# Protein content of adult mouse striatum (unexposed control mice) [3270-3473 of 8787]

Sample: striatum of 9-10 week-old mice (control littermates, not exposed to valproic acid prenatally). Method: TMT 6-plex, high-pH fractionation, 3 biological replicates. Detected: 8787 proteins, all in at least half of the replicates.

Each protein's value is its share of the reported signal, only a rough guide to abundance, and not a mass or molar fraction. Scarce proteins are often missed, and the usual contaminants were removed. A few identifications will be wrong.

Htra2 (Serine protease HTRA2, mitochondrial): 73 ppm; Fhip2a (FHF complex subunit HOOK interacting protein 2A): 73 ppm; Slc9a1 (Sodium/hydrogen exchanger 1): 73 ppm; Arap1 (Arf-GAP with Rho-GAP domain, ANK repeat and PH domain-containing protein 1): 73 ppm; Slc20a1 (Sodium-dependent phosphate transporter 1): 73 ppm; Dhdh (Trans-1,2-dihydrobenzene-1,2-diol dehydrogenase): 73 ppm; Dis3 (Exosome complex exonuclease RRP44): 72 ppm; Rps6kc1 (Ribosomal protein S6 kinase delta-1): 72 ppm; Pik3ca (Phosphatidylinositol 4,5-bisphosphate 3-kinase catalytic subunit alpha isoform): 72 ppm; Stmn3 (Stathmin-3): 72 ppm; Synpr (Synaptoporin): 72 ppm; Pigs (GPI-anchor transamidase component PIGS): 72 ppm.
Tra2a (Transformer-2 protein homolog alpha): 72 ppm; Mtnd4 (NADH-ubiquinone oxidoreductase chain 4): 72 ppm; Csk (Tyrosine-protein kinase CSK): 72 ppm; Osbpl9 (Oxysterol-binding protein-related protein 9): 72 ppm; Ccdc25 (Coiled-coil domain-containing protein 25): 72 ppm; Ctnna3 (Catenin alpha-3): 72 ppm; Akap7 (A-kinase anchor protein 7 isoform gamma): 72 ppm; Mrpl38 (Large ribosomal subunit protein mL38): 72 ppm; Aldh3b1 (Aldehyde dehydrogenase family 3 member B1): 72 ppm; Dhrs7 (Dehydrogenase/reductase SDR family member 7): 72 ppm; Chmp7 (Charged multivesicular body protein 7): 72 ppm; Mtr (Methionine synthase): 72 ppm.
Cul9 (Cullin-9): 72 ppm; Cpne2 (Copine-2): 72 ppm; Clpp (ATP-dependent Clp protease proteolytic subunit, mitochondrial): 72 ppm; Ube2q1 (Ubiquitin-conjugating enzyme E2 Q1): 71 ppm; Suox (Sulfite oxidase, mitochondrial): 71 ppm; Pdcd10 (Programmed cell death protein 10): 71 ppm; Sgpl1 (Sphingosine-1-phosphate lyase 1): 71 ppm; S1pr1 (Sphingosine 1-phosphate receptor 1): 71 ppm; Rufy1 (RUN and FYVE domain-containing protein 1): 71 ppm; Cdc27 (Cell division cycle protein 27 homolog): 71 ppm; Ric8b (Chaperone Ric-8B): 71 ppm; Lsm14a (Protein LSM14 homolog A): 71 ppm.
Phlpp1 (PH domain leucine-rich repeat-containing protein phosphatase 1): 71 ppm; Stk38l (Serine/threonine-protein kinase 38-like): 71 ppm; Edc3 (Enhancer of mRNA-decapping protein 3): 71 ppm; Apod (Apolipoprotein D): 71 ppm; Rnf157 (E3 ubiquitin ligase Rnf157): 71 ppm; Xpot (Exportin-T): 71 ppm; Cr1l (Complement component receptor 1-like protein): 71 ppm; Nudt16 (U8 snoRNA-decapping enzyme): 71 ppm; Hace1 (E3 ubiquitin-protein ligase HACE1): 71 ppm; Ttc39c (Tetratricopeptide repeat protein 39C): 71 ppm; Sh3bgrl2 (SH3 domain-binding glutamic acid-rich-like protein 2): 71 ppm; Nr3c1 (Glucocorticoid receptor): 71 ppm.
Stambp (STAM-binding protein): 71 ppm; Cyp2s1 (Cytochrome P450 2S1): 71 ppm; Dynlrb1 (Dynein light chain roadblock-type 1): 71 ppm; Sec14l1 (SEC14-like protein 1): 71 ppm; Mipep (Mitochondrial intermediate peptidase): 71 ppm; Fnta (Protein farnesyltransferase/geranylgeranyltransferase type-1 subunit alpha): 71 ppm; Mrs2 (Magnesium transporter MRS2 homolog, mitochondrial): 71 ppm; Vav3 (Guanine nucleotide exchange factor VAV3): 71 ppm; Nt5c (5'(3')-deoxyribonucleotidase, cytosolic type): 70 ppm; Ttyh1 (Protein tweety homolog 1): 70 ppm; Grk6 (G protein-coupled receptor kinase 6): 70 ppm; Vars2 (Valine--tRNA ligase, mitochondrial): 70 ppm.
Ntng1 (Netrin-G1): 70 ppm; Gng3 (Guanine nucleotide-binding protein G(I)/G(S)/G(O) subunit gamma-3): 70 ppm; Mmab (Corrinoid adenosyltransferase MMAB): 70 ppm; Hmgcl (Hydroxymethylglutaryl-CoA lyase, mitochondrial): 70 ppm; Gabra4 (Gamma-aminobutyric acid receptor subunit alpha-4): 70 ppm; Rbm3 (RNA-binding protein 3): 70 ppm; Tagln2 (Transgelin-2): 70 ppm; Sh3d21 (SH3 domain-containing protein 21): 70 ppm; Ccdc186 (Coiled-coil domain-containing protein 186): 70 ppm; Ogfrl1 (Opioid growth factor receptor-like protein 1): 70 ppm; Ptpmt1 (Phosphatidylglycerophosphatase and protein-tyrosine phosphatase 1): 70 ppm; Hapln4 (Hyaluronan and proteoglycan link protein 4): 70 ppm.
Fbl (rRNA 2'-O-methyltransferase fibrillarin): 70 ppm; Clec16a (Protein CLEC16A): 70 ppm; Tcp11l1 (T-complex protein 11-like protein 1): 70 ppm; Ppp4r3a (Serine/threonine-protein phosphatase 4 regulatory subunit 3A): 70 ppm; Mrpl58 (Large ribosomal subunit protein mL62): 70 ppm; Dnajc19 (Mitochondrial import inner membrane translocase subunit TIM14): 70 ppm; Serpine2 (Glia-derived nexin): 70 ppm; Emb (Embigin): 70 ppm; Ralyl (RNA-binding Raly-like protein): 70 ppm; Wdr45 (WD repeat domain phosphoinositide-interacting protein 4): 70 ppm; Cisd3 (CDGSH iron-sulfur domain-containing protein 3, mitochondrial): 70 ppm; Ltn1 (E3 ubiquitin-protein ligase listerin): 70 ppm.
Enoph1 (Enolase-phosphatase E1): 70 ppm; Npc1 (NPC intracellular cholesterol transporter 1): 70 ppm; Rnf40 (E3 ubiquitin-protein ligase BRE1B): 70 ppm; Cog7 (Conserved oligomeric Golgi complex subunit 7): 70 ppm; Acbd3 (Golgi resident protein GCP60): 69 ppm; Ubfd1 (Ubiquitin domain-containing protein UBFD1): 69 ppm; Ppm1b (Protein phosphatase 1B): 69 ppm; Mecr (Enoyl-[acyl-carrier-protein] reductase, mitochondrial): 69 ppm; Pde8a (High affinity cAMP-specific and IBMX-insensitive 3',5'-cyclic phosphodiesterase 8A): 69 ppm; Hpcal1 (Hippocalcin-like protein 1): 69 ppm; Arhgap33 (Rho GTPase-activating protein 33): 69 ppm; Slc8a3 (Sodium/calcium exchanger 3): 69 ppm.
Ccdc141 (Coiled-coil domain-containing protein 141): 69 ppm; Sec13 (Protein SEC13 homolog): 69 ppm; RtcA (RNA 3'-terminal phosphate cyclase): 69 ppm; Hmgb2 (High mobility group protein B2): 69 ppm; Atp6ap2 (Renin receptor): 69 ppm; Nrgn (Neurogranin): 69 ppm; Stk32c (Serine/threonine-protein kinase 32C): 69 ppm; Tmem11 (Transmembrane protein 11, mitochondrial): 69 ppm; Ngly1 (Peptide-N(4)-(N-acetyl-beta-glucosaminyl)asparagine amidase): 69 ppm; Pex14 (Peroxisomal membrane protein PEX14): 69 ppm; Garem1 (GRB2-associated and regulator of MAPK protein): 69 ppm; Rbm22 (Pre-mRNA-splicing factor RBM22): 69 ppm.
Npl (N-acetylneuraminate lyase): 69 ppm; Becn1 (Beclin-1): 69 ppm; Pigt (GPI-anchor transamidase component PIGT): 69 ppm; Evi5 (Ecotropic viral integration site 5 protein): 69 ppm; Cttnbp2nl (CTTNBP2 N-terminal-like protein): 69 ppm; Anxa4 (Annexin A4): 69 ppm; Cnbp (CCHC-type zinc finger nucleic acid binding protein): 69 ppm; Bles03 (UPF0696 protein C11orf68 homolog): 69 ppm; Mtpap (Poly(A) RNA polymerase, mitochondrial): 69 ppm; Rtkn (Rhotekin): 69 ppm; Cwc22 (Pre-mRNA-splicing factor CWC22 homolog): 69 ppm; Tapt1 (Transmembrane anterior posterior transformation protein 1): 69 ppm.
Ddx50 (ATP-dependent RNA helicase DDX50): 69 ppm; Cfap418 (Cilia- and flagella-associated protein 418): 69 ppm; Mtcl2 (Microtubule cross-linking factor 2): 69 ppm; Tnrc6b (Trinucleotide repeat-containing gene 6B protein): 68 ppm; Maip1 (m-AAA protease-interacting protein 1, mitochondrial): 68 ppm; Ulk2 (Serine/threonine-protein kinase ULK2): 68 ppm; Pcsk2 (Neuroendocrine convertase 2): 68 ppm; Ube2i (SUMO-conjugating enzyme UBC9): 68 ppm; Mttp (Microsomal triglyceride transfer protein large subunit): 68 ppm; Serinc1 (Serine incorporator 1): 68 ppm; Ptpre (Receptor-type tyrosine-protein phosphatase epsilon): 68 ppm; Epha7 (Ephrin type-A receptor 7): 68 ppm.
Psme3ip1 (PSME3-interacting protein): 68 ppm; Dennd5b (DENN domain-containing protein 5B): 68 ppm; Syt11 (Synaptotagmin-11): 68 ppm; Trmt6 (tRNA (adenine(58)-N(1))-methyltransferase non-catalytic subunit TRM6): 68 ppm; Rpl27 (Large ribosomal subunit protein eL27): 68 ppm; Mogs (Mannosyl-oligosaccharide glucosidase): 68 ppm; Ret (Proto-oncogene tyrosine-protein kinase receptor Ret): 68 ppm; Stx4 (Syntaxin-4): 68 ppm; Dtd2 (D-aminoacyl-tRNA deacylase 2): 68 ppm; Spock3 (Testican-3): 68 ppm; Inpp1 (Inositol polyphosphate 1-phosphatase): 68 ppm; Nav3 (Neuron navigator 3): 68 ppm.
Dcun1d1 (DCN1-like protein 1): 68 ppm; Mrps15 (Small ribosomal subunit protein uS15m): 68 ppm; Rnf31 (E3 ubiquitin-protein ligase RNF31): 68 ppm; Agpat5 (1-acyl-sn-glycerol-3-phosphate acyltransferase epsilon): 68 ppm; Nme7 (Nucleoside diphosphate kinase homolog 7): 68 ppm; Mlc1 (Membrane protein MLC1): 68 ppm; Rasa2 (Ras GTPase-activating protein 2): 68 ppm; Myg1 (MYG1 exonuclease): 68 ppm; Prpf31 (U4/U6 small nuclear ribonucleoprotein Prp31): 68 ppm; Lpcat4 (Lysophospholipid acyltransferase LPCAT4): 68 ppm; Sytl5 (Synaptotagmin-like protein 5): 68 ppm; Osbpl11 (Oxysterol-binding protein-related protein 11): 68 ppm.
Srsf6 (Serine/arginine-rich splicing factor 6): 68 ppm; Ap3s2 (AP-3 complex subunit sigma-2): 68 ppm; Larp6 (La-related protein 6): 68 ppm; Thyn1 (Thymocyte nuclear protein 1): 68 ppm; Dop1a (Protein DOP1A): 68 ppm; Coasy (Bifunctional coenzyme A synthase): 68 ppm; Dock2 (Dedicator of cytokinesis protein 2): 68 ppm; Srsf5 (Serine/arginine-rich splicing factor 5): 68 ppm; Fam114a2 (Protein FAM114A2): 68 ppm; Eefsec (Selenocysteine-specific elongation factor): 68 ppm; Dcaf7 (DDB1- and CUL4-associated factor 7): 68 ppm; Glrx5 (Glutaredoxin-related protein 5, mitochondrial): 67 ppm.
Man2a2 (Alpha-mannosidase 2x): 67 ppm; Ecel1 (Endothelin-converting enzyme-like 1): 67 ppm; Ilk (Scaffold protein ILK): 67 ppm; Gjc3 (Gap junction gamma-3 protein): 67 ppm; Nudt2 (Bis(5'-nucleosyl)-tetraphosphatase [asymmetrical]): 67 ppm; Cpm (Carboxypeptidase M): 67 ppm; Wnk3 (Serine/threonine-protein kinase WNK3): 67 ppm; Plekhm2 (Pleckstrin homology domain-containing family M member 2): 67 ppm; Nop58 (Nucleolar protein 58): 67 ppm; Atg2a (Autophagy-related protein 2 homolog A): 67 ppm; Q91WE4 (UPF0729 protein C18orf32 homolog): 67 ppm; Fam13c (Protein FAM13C): 67 ppm.
Nsdhl (Sterol-4-alpha-carboxylate 3-dehydrogenase, decarboxylating): 67 ppm; Uqcr10 (Cytochrome b-c1 complex subunit 9): 67 ppm; Ddhd1 (Phospholipase DDHD1): 67 ppm; Ufd1 (Ubiquitin recognition factor in ER-associated degradation protein 1): 67 ppm; Clcn6 (H(+)/Cl(-) exchange transporter 6): 67 ppm; Wwox (WW domain-containing oxidoreductase): 67 ppm; Dcaf1 (DDB1- and CUL4-associated factor 1): 67 ppm; Ptgfrn (Prostaglandin F2 receptor negative regulator): 67 ppm; Fchsd2 (F-BAR and double SH3 domains protein 2): 67 ppm; Sdhc (Succinate dehydrogenase cytochrome b560 subunit, mitochondrial): 67 ppm; Sh2d5 (SH2 domain-containing protein 5): 67 ppm; Amt (Aminomethyltransferase, mitochondrial): 67 ppm.
Srprb (Signal recognition particle receptor subunit beta): 67 ppm; Lrrc8d (Volume-regulated anion channel subunit LRRC8D): 67 ppm; Rps24 (Small ribosomal subunit protein eS24): 67 ppm; Gclm (Glutamate--cysteine ligase regulatory subunit): 67 ppm; Shoc2 (Leucine-rich repeat protein SHOC-2): 67 ppm; Mrpl1 (Large ribosomal subunit protein uL1m): 67 ppm; Rab4b (Ras-related protein Rab-4B): 67 ppm; Arc (Activity-regulated cytoskeleton-associated protein): 67 ppm; Bcat2 (Branched-chain-amino-acid aminotransferase, mitochondrial): 67 ppm; Pabpn1 (Polyadenylate-binding protein 2): 67 ppm; Lzic (Protein LZIC): 67 ppm; Pex1 (Peroxisomal ATPase PEX1): 67 ppm.